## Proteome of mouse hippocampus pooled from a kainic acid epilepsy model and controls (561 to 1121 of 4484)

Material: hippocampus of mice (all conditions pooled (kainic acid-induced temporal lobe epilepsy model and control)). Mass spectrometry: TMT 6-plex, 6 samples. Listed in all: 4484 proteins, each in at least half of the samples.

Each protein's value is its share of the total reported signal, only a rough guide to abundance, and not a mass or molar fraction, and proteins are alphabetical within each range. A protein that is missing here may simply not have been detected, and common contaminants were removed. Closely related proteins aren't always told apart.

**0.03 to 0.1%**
Abhd12
Abi1
Ablim1
Acad9
Acadm
Acadsb
Acadvl
Aco1
Acot9/Acot10
Acsf2
Acsl1
Actn2
Actr1b
Actr2
Add3
Adk
Adsl
Adss2
Aifm1
Akr1b1
Akr7a2
Aldh1a1
Aldh9a1
Aldoc
Ank1
Anks1b
Anxa7
Ap1b1
Ap1g1
Ap2m1
Apeh
Appl1
Arcn1
Arfgap1
Arfgef2
Arhgap44
Arhgef2
Arpc4
Ass1
Atad3a
Atic
Atp1b2
Atp5pf
Atp6v1d
Atp6v1f
Atp6v1g2
Bcan
Bcas1
Bpnt1
Bsg
C3
Cab39
Cadm2
Cadm3
Calu
Camk2g
Camk4
Camkk2
Capn2
Caprin1
Capzb
Cask
Cat
Cdk5
Cfl2
Ckap4
Cmas
Cndp2
Cnksr2
Copa
Copb2
Cops2
Cops3
Coro1b
Coro2b
Cox5b
Cox6b1
Cox7b
Cpe
Cplx1
Crk
Cryab
Crym
Cse1l
Csnk2a1
Ctbp1
Ctsb
Ctsd
Cttn
Cul3
Cul5
Cyc1
Cycs
Cyfip1
Dctn2
Dctn3
Ddah1
Ddt
Dhrs1
Dip2b
Dlg1
Dlgap1
Dlgap3
Dlst
Dnaja1
Dnaja2
Dnajb2
Dnajc5
Dpp3
Eif2s3x/Eif2s3y
Eif3a
Eif4b
Eif4g1
Eif4h
Elmo2
Elob
Eno2
Enoph1
Epn1
Eps15l1
Erh
Etfdh
Farsb
Fbxo41
Fermt2
Fkbp4
Fubp1
Fus
Gabbr1
Gabbr2
Gabra1
Gad1
Gart
Gas7
Gatd3
Gdap1
Gh1
Git1
Gk
Glg1
Glo1
Glrx3
Gnai2
Gnb2
Gpd1l
Gphn
Gpm6a
Gpm6b
Gpr158
Gpx4
Grin1
Grm2
Grm3
Grm5
Grpel1
Gsr
Hadhb
Hagh
Hap1
Hbb-b1
Hdhd2
Hgs
Hibch
Hip1r
Hnrnpa1
Hnrnpl
Hnrnpm
Hp
Hpcal4
Hpx
Hras
Hspa1a
Hyou1
Iars1
Ighm
Inpp4a
Ipo5
Itpka
Ivd
Kars1
Kbtbd11
Kcnab2
Khdrbs1
Lamc1
Lancl2
Lasp1
Lgalsl
Lrpap1
Lrrc57
Lypla2
Maob
Map4
Mapk10
Mapk8ip3
Mapre2
Mars1
Mat2a
Matr3
Mbp
Me3
Mfn2
Mink1
Mobp
Mog
Mpp3
Mtco2
Mthfd1
Mthfd1l
Mtor
Myh11
Myo1d
Myo6
Napb
Nbea
Ncan
Nceh1
Ndrg2
Ndufa6
Ndufa7
Ndufa8
Ndufb10
Ndufb5
Ndufs3
Ndufs6
Negr1
Nfs1
Nherf1
Nipsnap1
Nipsnap2
Nos1
Nptx1
Nptxr
Nrxn1
Nsfl1c
Ogt
Osbp
Pacsin2
Palm
Pccb
Pcmt1
Pde1b
Pdxp
Pea15
Pebp1
Pfkl
Pfn1
Pgd
Pgm2l1
Pgp
Phb1
Phf24
Por
Ppa2
Ppm1a
Ppm1h
Ppme1
Ppp1ca
Ppp1cb
Ppp1r7
Ppp2ca
Ppp2r5e
Prdx2
Prep
Prepl
Prkar1a
Prkar2a
Prps1
Psma4
Psma6
Psmb5
Psmc3
Psmc5
Psmc6
Psmd13
Psmd3
Pspc1
Ptk2b
Ptprn2
Ptprs
Qdpr
Rab11b/Rab11a
Rab14
Rab1b
Rab3a
Rab3c
Rab3gap2
Rab6a
Rab7a
Rabggta
Rala
Ran
Rap1a
Rapgef2
Rapgef4
Rasal1
Rbmxl1
Rhoa
Rhot1
Rims1
Rnh1
Rpl10/Rpl10l
Rpl12
Rplp0
Rps19
Rps2
Rps3
Rps9
Rrbp1
Rtn3
Rtn4
Scamp1
Sdhb
Sec23a
Septin4
Septin8
Septin9
Sf3a1
Sfxn1
Sgip1
Sh3glb2
Shank1
Shank3
Sirpa
Sirt2
Slc17a7
Slc3a2
Slc4a10
Slc8a1
Sms
Snap47
Sncg
Snrnp200
Snrpa
Snx5
Snx6
Srgap2
Srgap3
Ssb
St13
Strap
Stx7
Stxbp5l
Suclg2
Syt12
Syt2
Syt7
Tardbp
Tars1
Tbcb
Timm44
Tmod2
Tppp3
Tpt1
Tst
U2af2
Ube2m
Ube2o
Ugp2
Unc13a
Upf1
Uqcrb
Uqcrfs1
Usp7
Vars1
Vbp1
Vcpip1
Vps13c
Vps52
Wasf1
Wdr37
Wdr47
Wdr48
Xpo1

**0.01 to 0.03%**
Abcb1a/Abcb1b
Ablim2
Acaca
Acan
Acot11
Actr3b
Adam23
Adgrl3
Agap2
Agrn
Alg2
Ampd2
Anxa2
Anxa3
App
Arhgap1
Arhgap26
Arhgef7
Arl8a
Arrb1
Asl
Aspa
Atp5f1e
Atxn10
Auh
Bag5
Bag6
Bdh1
Blmh
Blvra
Bphl
Cacnb4
Cars1
Cd200
Cdc42bpb
Cdh13
Cep170b
Cit
Clasp1
Col1a1
Cpt2
Creld1
Cyb5b
Ddx39b
Decr1
Dgkz
Dhx15
Dync1li2
Echdc1
Ehd3
Eif2s1
Eif3b
Eif3c
Eif3l
Eif4a2
Eif5a/Eif5a2
Elavl1
Elavl4
Eml1
Epha4
Erlin2
Exoc5
Fabp5
Farp1
Farsa
Fech
Fhl1
Fkbp8
Fn3krp
Fnbp1
Gaa
Gabarapl1
Gnaz
Grb2
Gria3
Gstm7
Gsto1
Gucy1b1
Hdgf
Hdgfl3
Hdlbp
Hexb
Hnrnpa0
Hnrnpc
Hnrnph1
Khsrp
Kpna3
Lars1
Ly6h
Maoa
Map2k4
Marcks
Mecp2
Mmut
Mpc1
Mtarc2
Mtmr1
Mtmr2
Myh1
Myl9
Ndufaf2
Ndufs5
Ndufs8
Nebl
Necap1
Nif3l1
Nlgn3
Nln
Ntrk2
Nucb1
Ola1
Osbpl1a
Otub1
Pacs1
Pde1a
Pdia6
Pfdn2
Phgdh
Phpt1
Phyhip
Pitrm1
Plcl1
Plcl2
Plpbp
Plxnb1
Ppa1
Ppif
Ppp1r21
Ppp2r2a
Prkcsh
Prnp
Prodh
Prpf8
Prrt2
Psmc4
Psmd12
Ptpa
Ptpra
Rab18
Rab8a
Rap1gap
Rcc2
Rnpep
RO60
Rogdi
Rpl15
Rpl4
Rps12
Rps13
Rps16
Rps4x
Rps6
RTRAF
S100a13
Serbp1
Serpina1a/Serpina1c
Serpinb6
Slc27a4
Slc6a1
Slk
Snph
Snrnp70
Snx2
Spr
Sri
Srsf2
Srsf7
Stt3a
Syp
Tagln
Tcerg1
Tecpr1
Thrap3
Tom1l2
Tomm40
Trim32
Trio
Ttc7b
Ttr
Twf2
Ube2v2
Uggt1
Usp15
Vdac1
Vdac2
Vps29
Ywhab
Zc2hc1a